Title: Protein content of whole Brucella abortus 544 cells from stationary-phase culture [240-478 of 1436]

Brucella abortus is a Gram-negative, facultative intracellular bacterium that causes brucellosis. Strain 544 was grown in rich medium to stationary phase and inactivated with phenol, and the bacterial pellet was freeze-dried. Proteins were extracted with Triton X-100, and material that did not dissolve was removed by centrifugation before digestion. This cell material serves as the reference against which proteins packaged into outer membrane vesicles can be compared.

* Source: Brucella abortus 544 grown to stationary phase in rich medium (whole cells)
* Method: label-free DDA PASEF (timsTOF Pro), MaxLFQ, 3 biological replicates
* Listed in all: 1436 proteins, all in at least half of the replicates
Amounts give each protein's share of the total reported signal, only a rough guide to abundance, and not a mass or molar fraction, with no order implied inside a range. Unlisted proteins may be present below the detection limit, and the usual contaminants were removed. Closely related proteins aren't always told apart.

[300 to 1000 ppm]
* accB (Biotin carboxyl carrier protein of acetyl-CoA carboxylase)
* adk (Adenylate kinase)
* alaS (Alanine--tRNA ligase)
* argG (Argininosuccinate synthase)
* argJ (Arginine biosynthesis bifunctional protein ArgJ)
* aroA (3-phosphoshikimate 1-carboxyvinyltransferase)
* atpG (ATP synthase gamma chain)
* BAB1_0010 (Bacterial extracellular solute-binding protein, family 5)
* BAB1_0016 (Enoyl-CoA hydratase/isomerase)
* BAB1_0022 (TIGR02300 family protein)
* BAB1_0030 (Nucleoid-associated protein BAB1_0030)
* BAB1_0036 (Cytochrome c heme-binding site:Cytochrome c, class IA/ IB:Cytochrome c, class I:Cytochrome c, class IC)
* BAB1_0045 (Bacterial surface antigen (D15))
* BAB1_0046 (Translocation/assembly module TamB)
* BAB1_0051 (YcnI-like domain-containing protein)
* BAB1_0084 (Bax inhibitor-1/YccA family protein)
* BAB1_0102 (Formate/nitrite transporter)
* BAB1_0103 (DUF218 domain-containing protein)
* BAB1_0115 (Outer membrane protein, putative)
* BAB1_0118 (Peptidase M20/M25/M40)
* BAB1_0136 (Response regulator receiver:Helix-turn-helix, Fis-type)
* BAB1_0155 (OstA-like protein)
* BAB1_0160 (Phosphoenolpyruvate-dependent sugar phosphotransferase system, EIIA 2:PTS IIA-like nitrogen-regulatory protein PtsN)
* BAB1_0162 (Heat shock protein Hsp20)
* BAB1_0227 (THAP4-like heme-binding beta-barrel domain-containing protein)
* BAB1_0228 (Glutamate dehydrogenase)
* BAB1_0323 (Efflux pump membrane transporter)
* BAB1_0389 (Cbb3-type cytochrome c oxidase subunit)
* BAB1_0446 (Heat shock protein DnaJ, N-terminal:Chaperone DnaJ, C-terminal:Heat shock protein DnaJ)
* BAB1_0473 (Colicin V production protein)
* BAB1_0504 (Glutathione-dependent peroxiredoxin)
* BAB1_0510 (Threonine synthase)
* BAB1_0532 (5-hydroxyisourate hydrolase)
* BAB1_0588 (ATP/GTP-binding site motif A (P-loop))
* BAB1_0627 (Secreted protein)
* BAB1_0645 (Electron transfer flavoprotein-ubiquinone oxidoreductase)
* BAB1_0675 (Coproporphyrinogen-III oxidase)
* BAB1_0680 (Signal peptidase I)
* BAB1_0706 (Peptidyl-prolyl cis-trans isomerase, putative)
* BAB1_0739 (ETC complex I subunit conserved region)
* BAB1_0800 (Bacterial regulatory protein, MerR family)
* BAB1_0813 (O-succinylhomoserine sulfhydrylase)
* BAB1_0817 (Uncharacterized protein)
* BAB1_0847 (Excinuclease ABC subunit A)
* BAB1_0855 (Glutaredoxin)
* BAB1_0872 (Beta-ketoacyl synthase:ATP/GTP-binding site motif A (P-loop))
* BAB1_0873 (3-oxoacyl-[acyl-carrier-protein] synthase 1)
* BAB1_0881 (Solute-binding protein/glutamate receptor:Ionotropic glutamate receptor:Bacterial extracellular solute-binding protein, family 3)
* BAB1_0893 (Tellurite resistance TerB family protein)
* BAB1_0907 (Peptidoglycan-binding LysM:Peptidase M23/M37)
* BAB1_0920 (NADH:ubiquinone oxidoreductase 17.2 kD subunit)
* BAB1_0922 (DUF2155 domain-containing protein)
* BAB1_0993 (BrnA antitoxin family protein)
* BAB1_1030 (Glutathione reductase)
* BAB1_1043 (Kinesin)
* BAB1_1058 (Proline-rich region:Proline-rich extensin)
* BAB1_1068 (Universal stress protein (Usp))
* BAB1_1073 (Cysteine synthase/cystathionine beta-synthase P-phosphate attachment site:Pyridoxal-5'-phosphate-dependent enzyme, beta family)
* BAB1_1113 (RND efflux pump membrane fusion protein barrel-sandwich domain-containing protein)
* BAB1_1138 (CbxX/CfqX superfamily:Chaperonin clpA/B:Response regulator receiver:Sigma-54 factor interaction domain:Helix-turn-helix, Fis)
* BAB1_1149 (Dihydrolipoyl dehydrogenase)
* BAB1_1208 (Lipoprotein)
* BAB1_1219 (DJ-1/PfpI domain-containing protein)
* BAB1_1274 (CBS domain)
* BAB1_1279 (Bacterial transferase hexapeptide repeat)
* BAB1_1283 (DUF192 domain-containing protein)
* BAB1_1297 (DUF2218 domain-containing protein)
* BAB1_1334 (3-hydroxyisobutyrate dehydrogenase)
* BAB1_1367 (Heme transporter BhuA)
* BAB1_1384 (ATP-dependent DNA ligase)
* BAB1_1397 (Aminotransferase, class I and II)
* BAB1_1413 (Probable periplasmic serine endoprotease DegP-like)
* BAB1_1416 (Protein HflK)
* BAB1_1489 (Outer membrane protein beta-barrel domain-containing protein)
* BAB1_1497 (Cytoplasmic protein)
* BAB1_1504 (Neutral zinc metallopeptidases, zinc-binding region:Putative neutral zinc metallopeptidase)
* BAB1_1512 (Cold-shock DNA-binding domain)
* BAB1_1527 (Extensin-like C-terminal domain-containing protein)
* BAB1_1538 (Flagellar transcriptional regulator FtcR)
* BAB1_1546 (Purine nucleoside phosphorylase)
* BAB1_1557 (Cytochrome c1)
* BAB1_1610 (N-acetyltransferase domain-containing protein)
* BAB1_1612 (DUF1134 domain-containing protein)
* BAB1_1697 (D-3-phosphoglycerate dehydrogenase)
* BAB1_1701 (Heat resistant agglutinin 1)
* BAB1_1726 (OmpA/MotB domain)
* BAB1_1737 (Cell division protein ZapA)
* BAB1_1751 (DUF1192 domain-containing protein)
* BAB1_1762 (DUF1036 domain-containing protein)
* BAB1_1763 (N-formylglutamate amidohydrolase)
* BAB1_1773 (Peptidase family M48:Neutral zinc metallopeptidases, zinc-binding region)
* BAB1_1792 (Leu/Ile/Val-binding protein homolog 2)
* BAB1_1827 (ATP/GTP-binding site motif A (P-loop):Bacterial NAD-glutamate dehydrogenase)
* BAB1_1884 (HemY N-terminal domain-containing protein)
* BAB1_1898 (NAD binding site:UbiH/COQ6 monooxygenase:Flavoprotein monooxygenase:Pyridine nucleotide-disulphide oxidoreductase, class I:FA)
* BAB1_1901 (Succinate dehydrogenase flavoprotein subunit)
* BAB1_1904 (GCN5-related N-acetyltransferase)
* BAB1_1970 (3-hydroxyacyl-CoA dehydrogenase, C-terminal:3-hydroxyacyl-CoA dehydrogenase, NAD binding domain:3-hydroxyacyl-CoA dehydrogenase)
* BAB1_1981 (Sodium:dicarboxylate symporter:Thioredoxin type domain:Thioredoxin domain 2)
* BAB1_1983 (Lipoprotein)
* BAB1_2034 (Pollen allergen Poa pIX/Phl pVI, C-terminal)
* BAB1_2054 (ABC transporter substrate-binding protein)
* BAB1_2059 (ParB-like nuclease:ParB-like partition protein)
* BAB1_2104 (PD-(D/E)XK endonuclease-like domain-containing protein)
* BAB1_2185 (enoyl-CoA hydratase)
* BAB2_0113 (Bacterial extracellular solute-binding protein, family 1)
* BAB2_0195 (Lipoprotein)
* BAB2_0266 (MaoC-like dehydratase)
* BAB2_0293 (Oxidoreductase, N-terminal:Oxidoreductase, C-terminal)
* BAB2_0294 (Dihydroxy-acid and 6-phosphogluconate dehydratase:ATP/GTP-binding site motif A (P-loop))
* BAB2_0295 (2-keto-3-deoxy-galactonokinase)
* BAB2_0314 (Uncharacterized protein BAB2_0314)
* BAB2_0338 (ATP/GTP-binding site motif A (P-loop):Ornithine cyclodeaminase/mu-crystallin)
* BAB2_0407 (Uncharacterized protein)
* BAB2_0442 (3-methylmercaptopropionyl-CoA dehydrogenase)
* BAB2_0488 (YjgF-like protein:Endoribonuclease L-PSP)
* BAB2_0491 (Putative binding protein BAB2_0491)
* BAB2_0564 (Periplasmic binding protein)
* BAB2_0572 (Probable branched-chain-amino-acid aminotransferase)
* BAB2_0611 (Solute-binding protein/glutamate receptor:Ionotropic glutamate receptor:Bacterial extracellular solute-binding protein, family 3)
* BAB2_0612 (Solute-binding protein/glutamate receptor:Ionotropic glutamate receptor:Bacterial extracellular solute-binding protein, family 3)
* BAB2_0731 (HTH-type transcriptional regulator)
* BAB2_0774 (Bacterial regulatory protein TetR, HTH motif)
* BAB2_0836 (Probable phosphoketolase)
* BAB2_0961 (Dihydrodipicolinate synthetase)
* BAB2_1002 (NADH-ubiquinone oxidoreductase 39 kd subunit)
* BAB2_1153 (Leu/Ile/Val-binding protein homolog 5)
* bcp (thioredoxin-dependent peroxiredoxin)
* ccoN (cytochrome-c oxidase)
* chpT (Protein phosphotransferase ChpT)
* clpP (ATP-dependent Clp protease proteolytic subunit)
* cobT (Nicotinate-nucleotide--dimethylbenzimidazole phosphoribosyltransferase)
* cydB (Beta and gamma crystallin:Cytochrome bd ubiquinol oxidase, subunit II)
* cydX (Cytochrome bd ubiquinol oxidase subunit X)
* dadA (D-amino acid dehydrogenase)
* dapA (4-hydroxy-tetrahydrodipicolinate synthase)
* dapB (4-hydroxy-tetrahydrodipicolinate reductase)
* dapD (2,3,4,5-tetrahydropyridine-2,6-dicarboxylate N-succinyltransferase)
* dapE (Succinyl-diaminopimelate desuccinylase)
* dnaN (Beta sliding clamp)
* eipB (Cell envelope integrity protein EipB)
* fabA (3-hydroxydecanoyl-[acyl-carrier-protein] dehydratase)
* fabB (3-oxoacyl-[acyl-carrier-protein] synthase 1)
* fabD (Malonyl CoA-acyl carrier protein transacylase)
* fabI-1 (Enoyl-[acyl-carrier-protein] reductase)
* fabI-2 (Enoyl-[acyl-carrier-protein] reductase)
* fabZ (3-hydroxyacyl-[acyl-carrier-protein] dehydratase FabZ)
* fbaA (Fructose-1,6-bisphosphate aldolase)
* fdxA (Ferredoxin)
* folD (Bifunctional protein FolD)
* fpr (ferredoxin--NADP(+) reductase)
* fumC (Fumarate hydratase class II)
* gabD (Aldehyde dehydrogenase)
* gatB (Aspartyl/glutamyl-tRNA(Asn/Gln) amidotransferase subunit B)
* gcvH (Glycine cleavage system H protein)
* glcB (Malate synthase G)
* glnA (Glutamine synthetase)
* gltX2 (Glutamate--tRNA ligase 2)
* glyA (Serine hydroxymethyltransferase)
* gmd (GDP-mannose 4,6-dehydratase)
* greA (Transcription elongation factor GreA)
* grxC (Glutaredoxin)
* guaB (Inosine-5'-monophosphate dehydrogenase)
* hfq (RNA-binding protein Hfq)
* hisS (Histidine--tRNA ligase)
* hppA (K(+)-insensitive pyrophosphate-energized proton pump)
* hslV (ATP-dependent protease subunit HslV)
* ilvD (Dihydroxy-acid dehydratase)
* infA (Translation initiation factor IF-1)
* infB (Translation initiation factor IF-2)
* infC (Translation initiation factor IF-3)
* kdsA (2-dehydro-3-deoxyphosphooctonate aldolase)
* leuA (2-isopropylmalate synthase)
* lon (Lon protease)
* lrp-1 (Bacterial regulatory proteins, AsnC family)
* metN (Methionine import ATP-binding protein MetN)
* mmsA (methylmalonate-semialdehyde dehydrogenase (CoA acylating))
* mscL (Large-conductance mechanosensitive channel)
* msrP (Protein-methionine-sulfoxide reductase catalytic subunit MsrP)
* narG (nitrate reductase (quinone))
* nhaA (Na(+)/H(+) antiporter NhaA)
* nosZ (Nitrous-oxide reductase)
* nrdR (Transcriptional repressor NrdR)
* nuoE (NADH dehydrogenase (Ubiquinone), 24 kDa subunit)
* nuoI (NADH-quinone oxidoreductase subunit I)
* nuoJ (NADH-quinone oxidoreductase subunit J)
* nusA (Transcription termination/antitermination protein NusA)
* nusG (Transcription termination/antitermination protein NusG)
* omp2a (Porin Omp2a)
* parC (DNA topoisomerase 4 subunit A)
* pcaL (Alpha/beta hydrolase fold:Esterase/lipase/thioesterase, active site:ATP/GTP-binding site motif A (P-loop):Alpha/beta hydrolase)
* pdhA (Pyruvate dehydrogenase E1 component subunit alpha)
* petB (Cytochrome b)
* pgk (Phosphoglycerate kinase)
* pgl (6-phosphogluconolactonase)
* pgm (phosphoglucomutase (alpha-D-glucose-1,6-bisphosphate-dependent))
* pheT (Phenylalanine--tRNA ligase beta subunit)
* ppa (Inorganic pyrophosphatase)
* purB (Adenylosuccinate lyase)
* purE (N5-carboxyaminoimidazole ribonucleotide mutase)
* purH (Bifunctional purine biosynthesis protein PurH)
* purL (Phosphoribosylformylglycinamidine synthase subunit PurL)
* pyrC-1 (Dihydroorotase:Dihydroorotase multifunctional complex type:Amidohydrolase)
* rho (Transcription termination factor Rho)
* ribE (Riboflavin synthase)
* rocF (Arginase)
* rplA (Large ribosomal subunit protein uL1)
* rplB (Large ribosomal subunit protein uL2)
* rplC (Large ribosomal subunit protein uL3)
* rplE (Large ribosomal subunit protein uL5)
* rplF (Large ribosomal subunit protein uL6)
* rplK (Large ribosomal subunit protein uL11)
* rplN (Large ribosomal subunit protein uL14)
* rplO (Large ribosomal subunit protein uL15)
* rplS (Large ribosomal subunit protein bL19)
* rplV (Large ribosomal subunit protein uL22)
* rplX (Large ribosomal subunit protein uL24)
* rplY (Large ribosomal subunit protein bL25)
* rpmE (Large ribosomal subunit protein bL31)
* rpmG (Large ribosomal subunit protein bL33)
* rpmI (Large ribosomal subunit protein bL35)
* rpoA (DNA-directed RNA polymerase subunit alpha)
* rpoB (DNA-directed RNA polymerase subunit beta)
* rpoC (DNA-directed RNA polymerase subunit beta')
* rpoD (RNA polymerase sigma factor RpoD)
* rpsA (30S ribosomal protein S1)
* rpsC (Small ribosomal subunit protein uS3)
* rpsH (Small ribosomal subunit protein uS8)
* rpsK (Small ribosomal subunit protein uS11)
* rpsL (Small ribosomal subunit protein uS12)
* rpsM (Small ribosomal subunit protein uS13)
* rpsN (Small ribosomal subunit protein uS14)
* rpsR (Small ribosomal subunit protein bS18)
* rpsU (Small ribosomal subunit protein bS21)
* thiB (Thiamine-binding periplasmic protein)
* trpS (Tryptophan--tRNA ligase)
* tyrS (Tyrosine--tRNA ligase)
* ureC2 (Urease subunit alpha 2)
* valS (Valine--tRNA ligase)